== Protein content of human NT2 embryonal carcinoma cells carrying an empty control vector [1-366 of 2197] ==

NT2 (NTERA-2) is a human cell line derived from a testicular embryonal carcinoma. It behaves like an embryonic stem-like progenitor and can be driven to become neurons with retinoic acid. These undifferentiated cells carry an empty vector and serve as the control for knockdown of HYDIN2, a human-specific chimeric pseudogene formed by segmental duplication, whose loss impairs neuronal differentiation.

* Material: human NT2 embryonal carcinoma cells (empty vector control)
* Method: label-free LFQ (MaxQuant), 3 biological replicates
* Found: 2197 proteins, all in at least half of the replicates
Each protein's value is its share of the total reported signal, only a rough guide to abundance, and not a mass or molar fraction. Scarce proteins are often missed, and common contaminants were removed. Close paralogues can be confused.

1. TMSB10, Thymosin beta-10  47000 ppm
2. ACTB, Actin, cytoplasmic 1  45000 ppm
3. LDHB, L-lactate dehydrogenase B chain  26000 ppm
4. ACTA1/ACTC1/ACTA2/…, Actin, alpha skeletal muscle  26000 ppm
5. TUBB2A, Tubulin beta-2A chain  26000 ppm
6. GAPDH, Glyceraldehyde-3-phosphate dehydrogenase  22000 ppm
7. TUBA1B, Tubulin alpha-1B chain  18000 ppm
8. HSPD1, 60 kDa heat shock protein, mitochondrial  16000 ppm
9. H2BC9/H2BC18, Histone H2B type 1-H  12000 ppm
10. CFL1, Cofilin-1  12000 ppm
11. PTMA, Prothymosin alpha  11000 ppm
12. STMN1, Stathmin  10000 ppm
13. HSP90AB1, Heat shock protein HSP 90-beta  9900 ppm
14. TPM3, Tropomyosin alpha-3 chain  9400 ppm
15. EEF1A1/EEF1A1P5, Elongation factor 1-alpha 1  8600 ppm
16. HNRNPA2B1, Heterogeneous nuclear ribonucleoproteins A2/B1  8000 ppm
17. TPM1, Tropomyosin alpha-1 chain  8000 ppm
18. GSTP1, Glutathione S-transferase P  7800 ppm
19. SET, Protein SET  7700 ppm
20. RPLP2, Large ribosomal subunit protein P2  7600 ppm
21. NCL, Nucleolin  6500 ppm
22. KRT8, Keratin, type II cytoskeletal 8  6500 ppm
23. CSE1L, Exportin-2  6400 ppm
24. TMSB4X, Thymosin beta-4  6400 ppm
25. TPI1, Triosephosphate isomerase  6200 ppm
26. HSPE1, 10 kDa heat shock protein, mitochondrial  6200 ppm
27. H2AC18/H2AC11/H2AC14/…, Histone H2A type 2-A  6100 ppm
28. HSPA5, Endoplasmic reticulum chaperone BiP  5900 ppm
29. RPLP1, Large ribosomal subunit protein P1  5900 ppm
30. RPS27A/UBC/UBB, Ubiquitin-ribosomal protein eS31 fusion protein  5800 ppm
31. PKM, Pyruvate kinase PKM  5500 ppm
32. NPM1, Nucleophosmin  5500 ppm
33. HNRNPC, Heterogeneous nuclear ribonucleoproteins C1/C2  5400 ppm
34. VIM, Vimentin  5300 ppm
35. VCP, Transitional endoplasmic reticulum ATPase  5100 ppm
36. KRT18, Keratin, type I cytoskeletal 18  4800 ppm
37. RPS28, Small ribosomal subunit protein eS28  4800 ppm
38. PRDX1, Peroxiredoxin-1  4700 ppm
39. CALM3/CALM2/CALM1, Calmodulin-3  4600 ppm
40. EEF1B2, Elongation factor 1-beta  4300 ppm
41. CALR, Calreticulin  4200 ppm
42. PPIA, Peptidyl-prolyl cis-trans isomerase A  4000 ppm
43. H4C1, Histone H4  4000 ppm
44. ENO1, Alpha-enolase  3800 ppm
45. YWHAE, 14-3-3 protein epsilon  3700 ppm
46. HSPB1, Heat shock protein beta-1  3600 ppm
47. PDIA6, Protein disulfide-isomerase A6  3400 ppm
48. SERPINH1, Serpin H1  3400 ppm
49. TKT, Transketolase  3400 ppm
50. HSPA8, Heat shock cognate 71 kDa protein  3300 ppm
51. TXN, Thioredoxin  3300 ppm
52. HNRNPU, Heterogeneous nuclear ribonucleoprotein U  3100 ppm
53. ALDOA, Fructose-bisphosphate aldolase A  2900 ppm
54. PFN1, Profilin-1  2800 ppm
55. YWHAZ, 14-3-3 protein zeta/delta  2800 ppm
56. HSP90B1, Endoplasmin  2800 ppm
57. YWHAQ, 14-3-3 protein theta  2800 ppm
58. HNRNPK, Heterogeneous nuclear ribonucleoprotein K  2800 ppm
59. FKBP4, Peptidyl-prolyl cis-trans isomerase FKBP4  2700 ppm
60. PTMS, Parathymosin  2700 ppm
61. FAU, Ubiquitin-like FUBI-ribosomal protein eS30 fusion protein  2600 ppm
62. NAP1L1, Nucleosome assembly protein 1-like 1  2500 ppm
63. HNRNPM, Heterogeneous nuclear ribonucleoprotein M  2400 ppm
64. PDIA3, Protein disulfide-isomerase A3  2400 ppm
65. ATP5F1A, ATP synthase F(1) complex subunit alpha, mitochondrial  2300 ppm
66. HNRNPD, Heterogeneous nuclear ribonucleoprotein D0  2300 ppm
67. EIF5A/EIF5A2/EIF5AL1, Eukaryotic translation initiation factor 5A-1  2300 ppm
68. TAGLN2, Transgelin-2  2200 ppm
69. HSP90AA1, Heat shock protein HSP 90-alpha  2200 ppm
70. SRSF7, Serine/arginine-rich splicing factor 7  2200 ppm
71. HMGA2, High mobility group protein HMGI-C  2200 ppm
72. TUBB4B, Tubulin beta-4B chain  2200 ppm
73. YWHAG, 14-3-3 protein gamma  2200 ppm
74. JPT1, Jupiter microtubule associated homolog 1  2200 ppm
75. SERBP1, SERPINE1 mRNA-binding protein 1  2200 ppm
76. HSPA9, Stress-70 protein, mitochondrial  2200 ppm
77. ATP5F1B, ATP synthase F(1) complex subunit beta, mitochondrial  2100 ppm
78. TPM4, Tropomyosin alpha-4 chain  2100 ppm
79. NUCKS1, Nuclear ubiquitous casein and cyclin-dependent kinase substrate 1  2000 ppm
80. ANXA2/ANXA2P2, Annexin A2  2000 ppm
81. NASP, Nuclear autoantigenic sperm protein  2000 ppm
82. EEF2, Elongation factor 2  2000 ppm
83. TUBB, Tubulin beta chain  1900 ppm
84. JPT2, Jupiter microtubule associated homolog 2  1900 ppm
85. HMGA1, High mobility group protein HMG-I/HMG-Y  1900 ppm
86. TRIM28, Transcription intermediary factor 1-beta  1900 ppm
87. PRDX6, Peroxiredoxin-6  1900 ppm
88. MDH2, Malate dehydrogenase, mitochondrial  1800 ppm
89. RPS21, Small ribosomal subunit protein eS21  1800 ppm
90. PGK1, Phosphoglycerate kinase 1  1800 ppm
91. CAP1, Adenylyl cyclase-associated protein 1  1700 ppm
92. HNRNPA1/HNRNPA1L3, Heterogeneous nuclear ribonucleoprotein A1  1700 ppm
93. HNRNPA3, Heterogeneous nuclear ribonucleoprotein A3  1700 ppm
94. MARCKSL1, MARCKS-related protein  1700 ppm
95. KHSRP, Far upstream element-binding protein 2  1700 ppm
96. C1QBP, Complement component 1 Q subcomponent-binding protein, mitochondrial  1700 ppm
97. PSIP1, PC4 and SFRS1-interacting protein  1600 ppm
98. VPS35L, VPS35 endosomal protein-sorting factor-like  1600 ppm
99. RPSA, Small ribosomal subunit protein uS2  1600 ppm
100. SOD1, Superoxide dismutase [Cu-Zn]  1600 ppm
101. MT2A, Metallothionein-2  1600 ppm
102. PARP1, Poly [ADP-ribose] polymerase 1  1600 ppm
103. CALU, Calumenin  1500 ppm
104. ALYREF, THO complex subunit 4  1500 ppm
105. RANBP1, Ran-specific GTPase-activating protein  1500 ppm
106. NONO, Non-POU domain-containing octamer-binding protein  1500 ppm
107. GANAB, Neutral alpha-glucosidase AB  1500 ppm
108. PDIA4, Protein disulfide-isomerase A4  1500 ppm
109. HNRNPH1, Heterogeneous nuclear ribonucleoprotein H  1500 ppm
110. PRKCSH, Glucosidase 2 subunit beta  1500 ppm
111. CLTA, Clathrin light chain A  1500 ppm
112. CTTN, Src substrate cortactin  1500 ppm
113. EEF1D, Elongation factor 1-delta  1500 ppm
114. SFPQ, Splicing factor, proline- and glutamine-rich  1400 ppm
115. RPS7, Small ribosomal subunit protein eS7  1400 ppm
116. HDGF, Hepatoma-derived growth factor  1400 ppm
117. UCHL1, Ubiquitin carboxyl-terminal hydrolase isozyme L1  1400 ppm
118. FUBP1, Far upstream element-binding protein 1  1400 ppm
119. MIF, Macrophage migration inhibitory factor  1400 ppm
120. EIF4A1, Eukaryotic initiation factor 4A-I  1400 ppm
121. HINT1, Adenosine 5'-monophosphoramidase HINT1  1400 ppm
122. PGAM1/PGAM4, Phosphoglycerate mutase 1  1400 ppm
123. NES, Nestin  1400 ppm
124. PEBP1, Phosphatidylethanolamine-binding protein 1  1400 ppm
125. NAP1L4, Nucleosome assembly protein 1-like 4  1300 ppm
126. ANP32A, Acidic leucine-rich nuclear phosphoprotein 32 family member A  1300 ppm
127. SPTAN1, Spectrin alpha chain, non-erythrocytic 1  1300 ppm
128. TUBB8, Tubulin beta-8 chain  1300 ppm
129. PAICS, Bifunctional phosphoribosylaminoimidazole carboxylase/phosphoribosylaminoimidazole succinocarboxamide synthetase  1300 ppm
130. RBM8A, RNA-binding protein 8A  1300 ppm
131. PHGDH, D-3-phosphoglycerate dehydrogenase  1300 ppm
132. PTBP1, Polypyrimidine tract-binding protein 1  1300 ppm
133. STIP1, Stress-induced-phosphoprotein 1  1200 ppm
134. PPP2R1A, Serine/threonine-protein phosphatase 2A 65 kDa regulatory subunit A alpha isoform  1200 ppm
135. CANX, Calnexin  1200 ppm
136. PABPN1/BCL2L2, Polyadenylate-binding protein 2  1200 ppm
137. HNRNPDL, Heterogeneous nuclear ribonucleoprotein D-like  1200 ppm
138. BSG, Basigin  1200 ppm
139. DBI, Acyl-CoA-binding protein  1200 ppm
140. PHB1, Prohibitin 1  1200 ppm
141. RPS3, Small ribosomal subunit protein uS3  1200 ppm
142. BTF3L4, Transcription factor BTF3 homolog 4  1200 ppm
143. FUS, RNA-binding protein FUS  1200 ppm
144. RPL12, Large ribosomal subunit protein uL11  1200 ppm
145. BANF1, Barrier-to-autointegration factor  1100 ppm
146. ZYX, Zyxin  1100 ppm
147. PARK7, Parkinson disease protein 7  1100 ppm
148. DHX9, ATP-dependent RNA helicase A  1100 ppm
149. SRSF2/SRSF8, Serine/arginine-rich splicing factor 2  1100 ppm
150. MYL6, Myosin light polypeptide 6  1100 ppm
151. SPTBN1, Spectrin beta chain, non-erythrocytic 1  1100 ppm
152. TBCA, Tubulin-specific chaperone A  1100 ppm
153. CSTB, Cystatin-B  1100 ppm
154. YBX3, Y-box-binding protein 3  1100 ppm
155. UGP2, UTP--glucose-1-phosphate uridylyltransferase  1100 ppm
156. CCT2, T-complex protein 1 subunit beta  1100 ppm
157. RAN, GTP-binding nuclear protein Ran  1100 ppm
158. PDAP1, 28 kDa heat- and acid-stable phosphoprotein  1100 ppm
159. ST13/ST13P5, Hsc70-interacting protein  1100 ppm
160. CCT3, T-complex protein 1 subunit gamma  1100 ppm
161. EIF4G1, Eukaryotic translation initiation factor 4 gamma 1  1000 ppm
162. FLNA, Filamin-A  1000 ppm
163. MT1E, Metallothionein-1E  1000 ppm
164. IGF2BP1, Insulin-like growth factor 2 mRNA-binding protein 1  1000 ppm
165. MT1X, Metallothionein-1X  1000 ppm
166. LIN28A, Protein lin-28 homolog A  1000 ppm
167. P4HB, Protein disulfide-isomerase  1000 ppm
168. MYH10, Myosin-10  1000 ppm
169. YWHAB, 14-3-3 protein beta/alpha  1000 ppm
170. PRDX4, Peroxiredoxin-4  1000 ppm
171. TPM2, Tropomyosin beta chain  1000 ppm
172. MSN, Moesin  980 ppm
173. HNRNPAB, Heterogeneous nuclear ribonucleoprotein A/B  980 ppm
174. PDCD5, Programmed cell death protein 5  980 ppm
175. YBX1, Y-box-binding protein 1  970 ppm
176. PPIB, Peptidyl-prolyl cis-trans isomerase B  970 ppm
177. PRDX5, Peroxiredoxin-5, mitochondrial  960 ppm
178. DDX5, Probable ATP-dependent RNA helicase DDX5  960 ppm
179. SARNP, SAP domain-containing ribonucleoprotein  960 ppm
180. SSB, Lupus La protein  940 ppm
181. CALD1, Caldesmon  940 ppm
182. RBBP4, Histone-binding protein RBBP4  930 ppm
183. XRCC6, X-ray repair cross-complementing protein 6  920 ppm
184. CCT8, T-complex protein 1 subunit theta  920 ppm
185. RPS19, Small ribosomal subunit protein eS19  910 ppm
186. FLNB, Filamin-B  910 ppm
187. EIF4H, Eukaryotic translation initiation factor 4H  900 ppm
188. ARHGEF10L, Rho guanine nucleotide exchange factor 10-like protein  900 ppm
189. SLC2A3/SLC2A14, Solute carrier family 2, facilitated glucose transporter member 3  900 ppm
190. AHNAK, Neuroblast differentiation-associated protein AHNAK  900 ppm
191. XRCC5, X-ray repair cross-complementing protein 5  880 ppm
192. CLIC1, Chloride intracellular channel protein 1  880 ppm
193. RPS12, Small ribosomal subunit protein eS12  880 ppm
194. NACA, Nascent polypeptide-associated complex subunit alpha, muscle-specific form  880 ppm
195. DBN1, Drebrin  860 ppm
196. GCSH, Glycine cleavage system H protein, mitochondrial  850 ppm
197. UBQLN1, Ubiquilin-1  850 ppm
198. MATR3, Matrin-3  840 ppm
199. CACYBP, Calcyclin-binding protein  840 ppm
200. SQSTM1, Sequestosome-1  830 ppm
201. RBBP7, Histone-binding protein RBBP7  830 ppm
202. NUDC, Nuclear migration protein nudC  830 ppm
203. L1TD1, LINE-1 type transposase domain-containing protein 1  820 ppm
204. HMGB1, High mobility group protein B1  810 ppm
205. ARHGDIA, Rho GDP-dissociation inhibitor 1  810 ppm
206. ILF3, Interleukin enhancer-binding factor 3  810 ppm
207. LASP1, LIM and SH3 domain protein 1  800 ppm
208. PA2G4, Proliferation-associated protein 2G4  800 ppm
209. TFRC, Transferrin receptor protein 1  800 ppm
210. CLTC, Clathrin heavy chain 1  800 ppm
211. BTF3, Transcription factor BTF3  790 ppm
212. RPLP0, Large ribosomal subunit protein uL10  790 ppm
213. TPD52L2, Tumor protein D54  790 ppm
214. SUMO2/SUMO3, Small ubiquitin-related modifier 2  790 ppm
215. ANP32E, Acidic leucine-rich nuclear phosphoprotein 32 family member E  790 ppm
216. TUFM, Elongation factor Tu, mitochondrial  790 ppm
217. ATP5PF, ATP synthase peripheral stalk subunit F6, mitochondrial  780 ppm
218. HNRNPL, Heterogeneous nuclear ribonucleoprotein L  780 ppm
219. PCBP2, Poly(rC)-binding protein 2  780 ppm
220. PHB2, Prohibitin-2  780 ppm
221. NME2, Nucleoside diphosphate kinase B  770 ppm
222. CDV3, Protein CDV3 homolog  770 ppm
223. RCN2, Reticulocalbin-2  760 ppm
224. AHCY, Adenosylhomocysteinase  760 ppm
225. EZR, Ezrin  760 ppm
226. CNN3, Calponin-3  760 ppm
227. YWHAH, 14-3-3 protein eta  750 ppm
228. RBM4/RBM4B, RNA-binding protein 4  750 ppm
229. PRDX2, Peroxiredoxin-2  740 ppm
230. VDAC1, Non-selective voltage-gated ion channel VDAC1  740 ppm
231. SRSF1, Serine/arginine-rich splicing factor 1  740 ppm
232. RPN1, Dolichyl-diphosphooligosaccharide--protein glycosyltransferase subunit 1  740 ppm
233. TCEA1, Transcription elongation factor A protein 1  730 ppm
234. CIRBP, Cold-inducible RNA-binding protein  730 ppm
235. SYNCRIP, Heterogeneous nuclear ribonucleoprotein Q  730 ppm
236. DPYSL2, Dihydropyrimidinase-related protein 2  720 ppm
237. CDC37, Hsp90 co-chaperone Cdc37  720 ppm
238. CCT6A, T-complex protein 1 subunit zeta  720 ppm
239. RPL11, Large ribosomal subunit protein uL5  710 ppm
240. SF3A1, Splicing factor 3A subunit 1  710 ppm
241. CNPY2, Protein canopy homolog 2  700 ppm
242. MAP4, Microtubule-associated protein 4  700 ppm
243. MYL12B/MYL12A/MYL9, Myosin regulatory light chain 12B  690 ppm
244. FABP5, Fatty acid-binding protein 5  690 ppm
245. API5, Apoptosis inhibitor 5  680 ppm
246. SRSF6, Serine/arginine-rich splicing factor 6  680 ppm
247. PCNP, PEST proteolytic signal-containing nuclear protein  670 ppm
248. SAFB, Scaffold attachment factor B1  670 ppm
249. ERP29, Endoplasmic reticulum resident protein 29  670 ppm
250. IDH1, Isocitrate dehydrogenase [NADP] cytoplasmic  670 ppm
251. EIF4A3, Eukaryotic initiation factor 4A-III  670 ppm
252. UBE2V2, Ubiquitin-conjugating enzyme E2 variant 2  670 ppm
253. SRRM2, Serine/arginine repetitive matrix protein 2  660 ppm
254. CBX3, Chromobox protein homolog 3  660 ppm
255. ACTN1, Alpha-actinin-1  660 ppm
256. TCP1, T-complex protein 1 subunit alpha  660 ppm
257. CNN2, Calponin-2  660 ppm
258. UBA1, Ubiquitin-like modifier-activating enzyme 1  650 ppm
259. COX5A, Cytochrome c oxidase subunit 5A, mitochondrial  650 ppm
260. CCT5, T-complex protein 1 subunit epsilon  650 ppm
261. RCN1, Reticulocalbin-1  640 ppm
262. HYOU1, Hypoxia up-regulated protein 1  630 ppm
263. SHMT2, Serine hydroxymethyltransferase, mitochondrial  630 ppm
264. PPP1R14B, Protein phosphatase 1 regulatory subunit 14B  630 ppm
265. ANXA5, Annexin A5  630 ppm
266. RPS20, Small ribosomal subunit protein uS10  630 ppm
267. HMGN5, High mobility group nucleosome-binding domain-containing protein 5  620 ppm
268. SNRPA, U1 small nuclear ribonucleoprotein A  610 ppm
269. PPM1G, Protein phosphatase 1G  610 ppm
270. RCC1, Regulator of chromosome condensation  610 ppm
271. CARHSP1, Calcium-regulated heat-stable protein 1  610 ppm
272. CCT4, T-complex protein 1 subunit delta  600 ppm
273. ENSA, Alpha-endosulfine  590 ppm
274. CLDN6, Claudin-6  590 ppm
275. YAP1, Transcriptional coactivator YAP1  580 ppm
276. FXR1, RNA-binding protein FXR1  580 ppm
277. SF3B2, Splicing factor 3B subunit 2  580 ppm
278. PFDN1, Prefoldin subunit 1  580 ppm
279. DDOST, Dolichyl-diphosphooligosaccharide--protein glycosyltransferase 48 kDa subunit  580 ppm
280. SF1, Splicing factor 1  580 ppm
281. SH3BGRL3, SH3 domain-binding glutamic acid-rich-like protein 3  570 ppm
282. FKBP1A, Peptidyl-prolyl cis-trans isomerase FKBP1A  570 ppm
283. SLC25A5, ADP/ATP translocase 2  560 ppm
284. AARS1, Alanine--tRNA ligase, cytoplasmic  560 ppm
285. PSMD2, 26S proteasome non-ATPase regulatory subunit 2  560 ppm
286. ATIC, Bifunctional purine biosynthesis protein ATIC  560 ppm
287. GDI2, Rab GDP dissociation inhibitor beta  560 ppm
288. FASN, Fatty acid synthase  560 ppm
289. LMNA, Prelamin-A/C  560 ppm
290. DNMT3B, DNA (cytosine-5)-methyltransferase 3B  550 ppm
291. SEPTIN2, Septin-2  550 ppm
292. CKAP4, Cytoskeleton-associated protein 4  550 ppm
293. RPS15A, Small ribosomal subunit protein uS8  550 ppm
294. EEF1G, Elongation factor 1-gamma  540 ppm
295. MCFD2, Multiple coagulation factor deficiency protein 2  540 ppm
296. DDX17, Probable ATP-dependent RNA helicase DDX17  540 ppm
297. ILF2, Interleukin enhancer-binding factor 2  540 ppm
298. TMPO, Lamina-associated polypeptide 2, isoforms beta/gamma  540 ppm
299. PFDN2, Prefoldin subunit 2  540 ppm
300. PABPC1, Polyadenylate-binding protein 1  530 ppm
301. VDAC2, Non-selective voltage-gated ion channel VDAC2  530 ppm
302. YARS1, Tyrosine--tRNA ligase, cytoplasmic  520 ppm
303. TXNDC12, Thioredoxin domain-containing protein 12  520 ppm
304. UBE2V1, Ubiquitin-conjugating enzyme E2 variant 1  520 ppm
305. PYM1, Partner of Y14 and mago  520 ppm
306. BASP1, Brain acid soluble protein 1  520 ppm
307. ENY2, Transcription and mRNA export factor ENY2  510 ppm
308. SMAP, Small acidic protein  510 ppm
309. KPNB1, Importin subunit beta-1  510 ppm
310. PLIN3, Perilipin-3  500 ppm
311. CBS, Cystathionine beta-synthase  500 ppm
312. PCNA, Proliferating cell nuclear antigen  500 ppm
313. RAB7A, Ras-related protein Rab-7a  500 ppm
314. DDX39B, Spliceosome RNA helicase DDX39B  500 ppm
315. HSD17B10, 3-hydroxyacyl-CoA dehydrogenase type-2  500 ppm
316. STRAP, Serine-threonine kinase receptor-associated protein  490 ppm
317. CAPZA1, F-actin-capping protein subunit alpha-1  490 ppm
318. TMOD3, Tropomodulin-3  490 ppm
319. UBAP2L, Ubiquitin-associated protein 2-like  490 ppm
320. ATP1A1, Sodium/potassium-transporting ATPase subunit alpha-1  480 ppm
321. RPL5, Large ribosomal subunit protein uL18  480 ppm
322. ACTN4, Alpha-actinin-4  480 ppm
323. CDK1, Cyclin-dependent kinase 1  480 ppm
324. SF3A3, Splicing factor 3A subunit 3  480 ppm
325. EDF1, Endothelial differentiation-related factor 1  470 ppm
326. RPS5, Small ribosomal subunit protein uS7  470 ppm
327. MDH1, Malate dehydrogenase, cytoplasmic  470 ppm
328. AK2, Adenylate kinase 2, mitochondrial  470 ppm
329. TRMT112, Multifunctional methyltransferase subunit TRM112-like protein  470 ppm
330. ALDOC, Fructose-bisphosphate aldolase C  470 ppm
331. NSFL1C, NSFL1 cofactor p47  460 ppm
332. TPT1, Translationally-controlled tumor protein  460 ppm
333. CSTF2, Cleavage stimulation factor subunit 2  460 ppm
334. KHDRBS1, KH domain-containing, RNA-binding, signal transduction-associated protein 1  460 ppm
335. RTN4, Reticulon-4  460 ppm
336. LTA4H, Leukotriene A-4 hydrolase  460 ppm
337. ACIN1, Apoptotic chromatin condensation inducer in the nucleus  460 ppm
338. EIF4EBP1, Eukaryotic translation initiation factor 4E-binding protein 1  450 ppm
339. PQBP1, Polyglutamine-binding protein 1  450 ppm
340. DEK, Protein DEK  450 ppm
341. EIF2S1, Eukaryotic translation initiation factor 2 subunit 1  450 ppm
342. CAPRIN1, Caprin-1  450 ppm
343. PSMA1, Proteasome subunit alpha type-1  450 ppm
344. RPS2, Small ribosomal subunit protein uS5  450 ppm
345. LSM8, U6 snRNA-associated Sm-like protein LSm8  450 ppm
346. SLC3A2, Amino acid transporter heavy chain SLC3A2  440 ppm
347. SF3B1, Splicing factor 3B subunit 1  440 ppm
348. RPL10A, Large ribosomal subunit protein uL1  440 ppm
349. NDUFAB1, Acyl carrier protein, mitochondrial  440 ppm
350. RACK1, Small ribosomal subunit protein RACK1  440 ppm
351. PTGES3, Prostaglandin E synthase 3  440 ppm
352. HNRNPR, Heterogeneous nuclear ribonucleoprotein R  430 ppm
353. PALM2AKAP2, PALM2-AKAP2 fusion protein  430 ppm
354. HNRNPH3, Heterogeneous nuclear ribonucleoprotein H3  430 ppm
355. LRRC59, Leucine-rich repeat-containing protein 59  430 ppm
356. H3C1/H3-3A/H3C15/…, Histone H3.1  420 ppm
357. LMNB1, Lamin-B1  420 ppm
358. CPSF6, Cleavage and polyadenylation specificity factor subunit 6  420 ppm
359. PCBP1, Poly(rC)-binding protein 1  420 ppm
360. PRPF19, Pre-mRNA-processing factor 19  420 ppm
361. CNBP, CCHC-type zinc finger nucleic acid binding protein  420 ppm
362. IMPDH2, Inosine-5'-monophosphate dehydrogenase 2  420 ppm
363. GOT2, Aspartate aminotransferase, mitochondrial  420 ppm
364. EIF3G, Eukaryotic translation initiation factor 3 subunit G  420 ppm
365. RPS14, Small ribosomal subunit protein uS11  410 ppm
366. SRSF10, Serine/arginine-rich splicing factor 10  410 ppm

The most abundant proteins are cytoskeletal components (thymosin beta-10, cytoplasmic actin, tubulins, cofilin), glycolytic enzymes such as lactate dehydrogenase B and GAPDH, and chaperones, as expected for rapidly dividing cultured cells. Stathmin and prothymosin alpha rank high, and keratins 8 and 18 fit the epithelial-like character of undifferentiated NT2 cells. The alpha-actin entry probably reflects peptides shared with cytoplasmic actins rather than muscle actin.